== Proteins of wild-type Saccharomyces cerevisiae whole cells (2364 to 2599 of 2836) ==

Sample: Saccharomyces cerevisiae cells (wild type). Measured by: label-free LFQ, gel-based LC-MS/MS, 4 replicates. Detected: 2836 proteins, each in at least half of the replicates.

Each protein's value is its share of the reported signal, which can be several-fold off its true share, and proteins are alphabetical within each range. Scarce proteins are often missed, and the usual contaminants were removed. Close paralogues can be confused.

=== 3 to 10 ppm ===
{"symbol": "ACF4", "name": "Assembly-complementing factor 4"}
{"symbol": "ADH4", "name": "Alcohol dehydrogenase 4"}
{"symbol": "AIM10", "name": "Probable proline--tRNA ligase, mitochondrial"}
{"symbol": "AIM36", "name": "Altered inheritance of mitochondria protein 36, mitochondrial"}
{"symbol": "AIM46", "name": "Altered inheritance of mitochondria protein 46, mitochondrial"}
{"symbol": "ALG8", "name": "Dolichyl pyrophosphate Glc1Man9GlcNAc2 alpha-1,3-glucosyltransferase"}
{"symbol": "ANR2", "name": "Uncharacterized protein ANR2"}
{"symbol": "APL1", "name": "AP-2 complex subunit beta"}
{"symbol": "APL3", "name": "AP-2 complex subunit alpha"}
{"symbol": "ATG18", "name": "Autophagy-related protein 18"}
{"symbol": "ATG21", "name": "Autophagy-related protein 21"}
{"symbol": "ATP10", "name": "Mitochondrial ATPase complex subunit ATP10"}
{"symbol": "AVT1", "name": "Vacuolar amino acid transporter 1"}
{"symbol": "AVT7", "name": "Vacuolar amino acid transporter 7"}
{"symbol": "BAR1", "name": "Barrierpepsin"}
{"symbol": "BCS1", "name": "Mitochondrial chaperone BCS1"}
{"symbol": "BEM3", "name": "GTPase-activating protein BEM3"}
{"symbol": "BIK1", "name": "Nuclear fusion protein BIK1"}
{"symbol": "BNA7", "name": "Kynurenine formamidase"}
{"symbol": "BOL3", "name": "BolA-like protein 3"}
{"symbol": "BTS1", "name": "Geranylgeranyl pyrophosphate synthase BTS1"}
{"symbol": "BUD14", "name": "Bud site selection protein 14"}
{"symbol": "BUD16", "name": "Putative pyridoxal kinase BUD16"}
{"symbol": "BUD17", "name": "Putative pyridoxal kinase BUD17"}
{"symbol": "BUD4", "name": "Bud site selection protein 4"}
{"symbol": "CAF40", "name": "Protein CAF40"}
{"symbol": "CBF2", "name": "Centromere DNA-binding protein complex CBF3 subunit A"}
{"symbol": "CBP3", "name": "Protein CBP3, mitochondrial"}
{"symbol": "CDC123", "name": "Translation initiation factor eIF2 assembly protein"}
{"symbol": "CDD1", "name": "Cytidine deaminase"}
{"symbol": "CFT1", "name": "Protein CFT1"}
{"symbol": "CLF1", "name": "Pre-mRNA-splicing factor CLF1"}
{"symbol": "COG2", "name": "Conserved oligomeric Golgi complex subunit 2"}
{"symbol": "COQ6", "name": "Ubiquinone biosynthesis monooxygenase COQ6, mitochondrial"}
{"symbol": "COQ9", "name": "Ubiquinone biosynthesis protein COQ9, mitochondrial"}
{"symbol": "COS9", "name": "Protein COS9"}
{"symbol": "COX13", "name": "Cytochrome c oxidase subunit 13, mitochondrial"}
{"symbol": "COX15", "name": "Heme A synthase COX15"}
{"symbol": "CPR8", "name": "Peptidyl-prolyl cis-trans isomerase CYP8"}
{"symbol": "CRZ1", "name": "Transcriptional regulator CRZ1"}
{"symbol": "CTR86", "name": "Ataxin-10 homolog"}
{"symbol": "DAM1", "name": "DASH complex subunit DAM1"}
{"symbol": "DCD1", "name": "Deoxycytidylate deaminase"}
{"symbol": "DIB1", "name": "Spliceosomal protein DIB1"}
{"symbol": "DML1", "name": "Protein DML1"}
{"symbol": "DPB2", "name": "DNA polymerase epsilon subunit B"}
{"symbol": "DRN1", "name": "CWF19-like protein DRN1"}
{"symbol": "DUO1", "name": "DASH complex subunit DUO1"}
{"symbol": "DUS4", "name": "tRNA-dihydrouridine(20a/20b) synthase [NAD(P)+]"}
{"symbol": "ECM21", "name": "Protein ECM21"}
{"symbol": "ECM25", "name": "Protein ECM25"}
{"symbol": "EFM2", "name": "Protein-lysine N-methyltransferase EFM2"}
{"symbol": "EGH1", "name": "Ergosteryl-beta-glucosidase"}
{"symbol": "ENB1", "name": "Siderophore iron transporter ENB1"}
{"symbol": "ENT1", "name": "Epsin-1"}
{"symbol": "ERJ5", "name": "ER-localized J domain-containing protein 5"}
{"symbol": "ERV1", "name": "Mitochondrial FAD-linked sulfhydryl oxidase ERV1"}
{"symbol": "ESC1", "name": "Silent chromatin protein ESC1"}
{"symbol": "FAB1", "name": "1-phosphatidylinositol 3-phosphate 5-kinase FAB1"}
{"symbol": "FCF1", "name": "rRNA-processing protein FCF1"}
{"symbol": "FCY2", "name": "Purine-cytosine permease FCY2"}
{"symbol": "FHL1", "name": "Pre-rRNA-processing protein FHL1"}
{"symbol": "FLC2", "name": "Flavin carrier protein 2"}
{"symbol": "FMC1", "name": "ATP synthase assembly factor FMC1, mitochondrial"}
{"symbol": "FMP10", "name": "Uncharacterized mitochondrial membrane protein FMP10"}
{"symbol": "FMP42", "name": "Protein FMP42"}
{"symbol": "FUS3", "name": "Mitogen-activated protein kinase FUS3"}
{"symbol": "FZO1", "name": "Mitofusin FZO1"}
{"symbol": "GAA1", "name": "GPI transamidase component GAA1"}
{"symbol": "GAL83", "name": "SNF1 protein kinase subunit beta-3"}
{"symbol": "GCG1", "name": "Glutathione-specific gamma-glutamylcyclotransferase"}
{"symbol": "GCN5", "name": "Histone acetyltransferase GCN5"}
{"symbol": "GCR2", "name": "Glycolytic genes transcriptional activator GCR2"}
{"symbol": "GLC8", "name": "Protein GLC8"}
{"symbol": "GLE1", "name": "mRNA export factor GLE1"}
{"symbol": "GPA2", "name": "Guanine nucleotide-binding protein alpha-2 subunit"}
{"symbol": "GPM2", "name": "Phosphoglycerate mutase 2"}
{"symbol": "GPN2", "name": "GPN-loop GTPase 2"}
{"symbol": "GTR1", "name": "GTP-binding protein GTR1"}
{"symbol": "GTR2", "name": "GTP-binding protein GTR2"}
{"symbol": "GUP1", "name": "Membrane-bound O-acyltransferase GUP1"}
{"symbol": "GYP7", "name": "GTPase-activating protein GYP7"}
{"symbol": "HBN1", "name": "Putative nitroreductase HBN1"}
{"symbol": "HIR2", "name": "Protein HIR2"}
{"symbol": "HPA3", "name": "D-amino-acid N-acetyltransferase HPA3"}
{"symbol": "IMO32", "name": "Probable alcohol acetyltransferase"}
{"symbol": "IMP3", "name": "U3 small nucleolar ribonucleoprotein protein IMP3"}
{"symbol": "INM2", "name": "Inositol monophosphatase 2"}
{"symbol": "IST1", "name": "Vacuolar protein sorting-associated protein IST1"}
{"symbol": "KTR7", "name": "Probable mannosyltransferase KTR7"}
{"symbol": "LAS21", "name": "GPI ethanolamine phosphate transferase 2"}
{"symbol": "LSM3", "name": "LSM complex subunit LSM3"}
{"symbol": "LTV1", "name": "Protein LTV1"}
{"symbol": "MAK3", "name": "N-alpha-acetyltransferase 30"}
{"symbol": "MAM33", "name": "Mitochondrial acidic protein MAM33"}
{"symbol": "MCD1", "name": "Sister chromatid cohesion protein 1"}
{"symbol": "MDL1", "name": "ATP-dependent permease MDL1, mitochondrial"}
{"symbol": "MDL2", "name": "ATP-dependent permease MDL2, mitochondrial"}
{"symbol": "MIC26", "name": "MICOS subunit MIC26"}
{"symbol": "MOB1", "name": "DBF2 kinase activator protein MOB1"}
{"symbol": "MOG1", "name": "Nuclear import protein MOG1"}
{"symbol": "MPE1", "name": "Protein MPE1"}
{"symbol": "MPH1", "name": "ATP-dependent DNA helicase MPH1"}
{"symbol": "MRP10", "name": "Small ribosomal subunit protein mS37"}
{"symbol": "MRP49", "name": "Large ribosomal subunit protein mL61"}
{"symbol": "MRPL25", "name": "Large ribosomal subunit protein mL59"}
{"symbol": "MRPL27", "name": "Large ribosomal subunit protein mL41"}
{"symbol": "MRPL51", "name": "Large ribosomal subunit protein mL43"}
{"symbol": "MRPL6", "name": "Large ribosomal subunit protein uL6m"}
{"symbol": "MRPS16", "name": "Small ribosomal subunit protein bS16m"}
{"symbol": "MRPS18", "name": "Small ribosomal subunit protein uS11m"}
{"symbol": "MSC3", "name": "Meiotic sister-chromatid recombination protein 3"}
{"symbol": "MSD1", "name": "Aspartate--tRNA ligase, mitochondrial"}
{"symbol": "MSH3", "name": "DNA mismatch repair protein MSH3"}
{"symbol": "MST1", "name": "Threonine--tRNA ligase, mitochondrial"}
{"symbol": "MSY1", "name": "Tyrosine--tRNA ligase, mitochondrial"}
{"symbol": "MUD1", "name": "U1 small nuclear ribonucleoprotein A"}
{"symbol": "MUP1", "name": "High-affinity methionine permease"}
{"symbol": "MXR2", "name": "Peptide methionine sulfoxide reductase 2"}
{"symbol": "MZM1", "name": "Mitochondrial zinc maintenance protein 1, mitochondrial"}
{"symbol": "NAT2", "name": "Putative N-terminal acetyltransferase 2"}
{"symbol": "NBP2", "name": "NAP1-binding protein 2"}
{"symbol": "NDC80", "name": "Kinetochore protein NDC80"}
{"symbol": "NHP10", "name": "Non-histone protein 10"}
{"symbol": "NNF2", "name": "Protein NNF2"}
{"symbol": "NOP8", "name": "60S ribosome subunit biogenesis protein NOP8"}
{"symbol": "NSG2", "name": "Protein NSG2"}
{"symbol": "NUP49", "name": "Nucleoporin NUP49/NSP49"}
{"symbol": "NUS1", "name": "Dehydrodolichyl diphosphate synthase complex subunit NUS1"}
{"symbol": "NVJ1", "name": "Nucleus-vacuole junction protein 1"}
{"symbol": "OAF1", "name": "Oleate-activated transcription factor 1"}
{"symbol": "OPI1", "name": "Transcriptional repressor OPI1"}
{"symbol": "ORC3", "name": "Origin recognition complex subunit 3"}
{"symbol": "PDP3", "name": "NuA3 HAT complex component PDP3"}
{"symbol": "PEX1", "name": "Peroxisomal ATPase PEX1"}
{"symbol": "PGD1", "name": "Mediator of RNA polymerase II transcription subunit 3"}
{"symbol": "PKH1", "name": "Serine/threonine-protein kinase PKH1"}
{"symbol": "PMT6", "name": "Dolichyl-phosphate-mannose--protein mannosyltransferase 6"}
{"symbol": "POA1", "name": "ADP-ribose 1''-phosphate phosphatase"}
{"symbol": "POL3", "name": "DNA polymerase delta catalytic subunit"}
{"symbol": "POP1", "name": "Ribonucleases P/MRP protein subunit POP1"}
{"symbol": "POP6", "name": "Ribonucleases P/MRP protein subunit POP6"}
{"symbol": "PPH3", "name": "Serine/threonine-protein phosphatase 4 catalytic subunit"}
{"symbol": "PPN1", "name": "Endopolyphosphatase"}
{"symbol": "PPN2", "name": "Zinc-dependent endopolyphosphatase"}
{"symbol": "PPZ1", "name": "Serine/threonine-protein phosphatase PP-Z1"}
{"symbol": "PRP28", "name": "Pre-mRNA-splicing ATP-dependent RNA helicase PRP28"}
{"symbol": "PRP39", "name": "Pre-mRNA-processing factor 39"}
{"symbol": "PRP4", "name": "U4/U6 small nuclear ribonucleoprotein PRP4"}
{"symbol": "PXP2", "name": "Peroxisomal protein 2"}
{"symbol": "QCR7", "name": "Cytochrome b-c1 complex subunit 7, mitochondrial"}
{"symbol": "RAD2", "name": "DNA repair protein RAD2"}
{"symbol": "RAM1", "name": "Protein farnesyltransferase subunit beta"}
{"symbol": "REX3", "name": "RNA exonuclease 3"}
{"symbol": "RIC1", "name": "Guanine nucleotide exchange factor subunit RIC1"}
{"symbol": "RIM2", "name": "Mitochondrial pyrimidine nucleotide transporter RIM2"}
{"symbol": "RIO1", "name": "Serine/threonine-protein kinase RIO1"}
{"symbol": "RML2", "name": "Large ribosomal subunit protein uL2m"}
{"symbol": "RNH201", "name": "Ribonuclease H2 subunit A"}
{"symbol": "RPB7", "name": "DNA-directed RNA polymerase II subunit RPB7"}
{"symbol": "RPC31", "name": "DNA-directed RNA polymerase III subunit RPC7"}
{"symbol": "RPL22B", "name": "Large ribosomal subunit protein eL22B"}
{"symbol": "RPM2", "name": "Ribonuclease P protein component, mitochondrial"}
{"symbol": "RRP36", "name": "rRNA biogenesis protein RRP36"}
{"symbol": "RSE1", "name": "Pre-mRNA-splicing factor RSE1"}
{"symbol": "RSM10", "name": "Small ribosomal subunit protein uS10m"}
{"symbol": "RSM7", "name": "Small ribosomal subunit protein uS7m"}
{"symbol": "RSR1", "name": "Ras-related protein RSR1"}
{"symbol": "RTC3", "name": "Restriction of telomere capping protein 3"}
{"symbol": "RTP1", "name": "RNA polymerase II assembly factor RTP1"}
{"symbol": "RTT107", "name": "Regulator of Ty1 transposition protein 107"}
{"symbol": "RTT109", "name": "Histone acetyltransferase RTT109"}
{"symbol": "SAD1", "name": "Pre-mRNA-splicing factor SAD1"}
{"symbol": "SCY1", "name": "Protein kinase-like protein SCY1"}
{"symbol": "SDH5", "name": "Succinate dehydrogenase assembly factor 2, mitochondrial"}
{"symbol": "SDS3", "name": "Transcriptional regulatory protein SDS3"}
{"symbol": "SEC22", "name": "Protein transport protein SEC22"}
{"symbol": "SEC6", "name": "Exocyst complex component SEC6"}
{"symbol": "SEC9", "name": "Protein transport protein SEC9"}
{"symbol": "SET1", "name": "Histone-lysine N-methyltransferase, H3 lysine-4 specific"}
{"symbol": "SET2", "name": "Histone-lysine N-methyltransferase, H3 lysine-36 specific"}
{"symbol": "SET3", "name": "SET domain-containing protein 3"}
{"symbol": "SHQ1", "name": "Protein SHQ1"}
{"symbol": "SIF2", "name": "SIR4-interacting protein SIF2"}
{"symbol": "SIR3", "name": "Regulatory protein SIR3"}
{"symbol": "SIW14", "name": "Inositol diphosphatase SIW14"}
{"symbol": "SKI6", "name": "Exosome complex component SKI6"}
{"symbol": "SMB1", "name": "Small nuclear ribonucleoprotein-associated protein B"}
{"symbol": "SMC2", "name": "Structural maintenance of chromosomes protein 2"}
{"symbol": "SMD3", "name": "Small nuclear ribonucleoprotein Sm D3"}
{"symbol": "SNU56", "name": "56 kDa U1 small nuclear ribonucleoprotein component"}
{"symbol": "SPC1", "name": "Signal peptidase complex subunit 1"}
{"symbol": "SPT20", "name": "SAGA complex subunit SPT20"}
{"symbol": "SWC5", "name": "SWR1-complex protein 5"}
{"symbol": "SWI1", "name": "SWI/SNF chromatin-remodeling complex subunit SWI1"}
{"symbol": "SYF2", "name": "Pre-mRNA-splicing factor SYF2"}
{"symbol": "TAD3", "name": "tRNA-specific adenosine deaminase subunit TAD3"}
{"symbol": "TAF11", "name": "Transcription initiation factor TFIID subunit 11"}
{"symbol": "TAH11", "name": "Cell division cycle protein CDT1"}
{"symbol": "TDA9", "name": "Probable transcription factor TDA9"}
{"symbol": "TEX1", "name": "Protein TEX1"}
{"symbol": "TFC7", "name": "Transcription factor tau 55 kDa subunit"}
{"symbol": "THP2", "name": "THO complex subunit THP2"}
{"symbol": "TIM17", "name": "Mitochondrial import inner membrane translocase subunit TIM17"}
{"symbol": "TIM21", "name": "Mitochondrial import inner membrane translocase subunit TIM21"}
{"symbol": "TIM8", "name": "Mitochondrial import inner membrane translocase subunit TIM8"}
{"symbol": "TMC1", "name": "AN1-type zinc finger protein TMC1"}
{"symbol": "TRI1", "name": "Protein TRI1"}
{"symbol": "TRM12", "name": "tRNA wybutosine-synthesizing protein 2"}
{"symbol": "UIP3", "name": "ULP1-interacting protein 3"}
{"symbol": "VAM3", "name": "Syntaxin VAM3"}
{"symbol": "VMA22", "name": "Vacuolar ATPase assembly protein VMA22"}
{"symbol": "VNX1", "name": "Low affinity vacuolar monovalent cation/H(+) antiporter"}
{"symbol": "VPS33", "name": "Vacuolar protein sorting-associated protein 33"}
{"symbol": "VPS52", "name": "Vacuolar protein sorting-associated protein 52"}
{"symbol": "VPS54", "name": "Vacuolar protein sorting-associated protein 54"}
{"symbol": "VPS64", "name": "Vacuolar protein sorting-associated protein 64"}
{"symbol": "WWM1", "name": "WW domain-containing protein WWM1"}
{"symbol": "YAP1802", "name": "Clathrin coat assembly protein AP180B"}
{"symbol": "YBL081W", "name": "Uncharacterized protein YBL081W"}
{"symbol": "YBP2", "name": "YAP1-binding protein 2"}
{"symbol": "YBR096W", "name": "Probable thioesterase YBR096W"}
{"symbol": "YCK1", "name": "Casein kinase I homolog 1"}
{"symbol": "YCS4", "name": "Condensin complex subunit 1"}
{"symbol": "YGR021W", "name": "Probable transcriptional regulatory protein HAH1"}
{"symbol": "YHR122W", "name": "MIP18 family protein YHR122W"}
{"symbol": "YIF1", "name": "Protein transport protein YIF1"}
{"symbol": "YJL049W", "name": "Uncharacterized protein YJL049W"}
{"symbol": "YKR070W", "name": "Mitochondrial hydrolase YKR070W"}
{"symbol": "YKU80", "name": "ATP-dependent DNA helicase II subunit 2"}
{"symbol": "YLL032C", "name": "KH domain-containing protein YLL032C"}
{"symbol": "YML119W", "name": "Uncharacterized protein YML119W"}
{"symbol": "YML6", "name": "Large ribosomal subunit protein uL4m"}
{"symbol": "YMR124W", "name": "Uncharacterized protein YMR124W"}
{"symbol": "YNL011C", "name": "Uncharacterized protein YNL011C"}
{"symbol": "YPL067C", "name": "Uncharacterized protein YPL067C"}